## LITAF domain-containing protein (CELE_T04C12.11), Caenorhabditis elegans

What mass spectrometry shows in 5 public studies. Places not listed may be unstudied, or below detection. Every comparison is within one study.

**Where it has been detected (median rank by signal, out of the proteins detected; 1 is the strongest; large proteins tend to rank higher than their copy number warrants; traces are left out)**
- whole body; #1900 of 5100 (2 studies)
- dauer larva; #1500 of 3100 (1 study)
- whole organism; #2200 of 4500 (1 study)

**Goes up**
- whole adult C. elegans worms; day 5 vs day 1 of adulthood, wild type: 2.4x (n=4)
- whole adult Caenorhabditis elegans worms fed E. coli HT115; tif-1A RNAi vs control RNAi at adult day 12: 1.6x (n=5)
- whole adult Caenorhabditis elegans worms fed E. coli HT115; adult day 12 vs adult day 2, both control RNAi: 2x (n=5)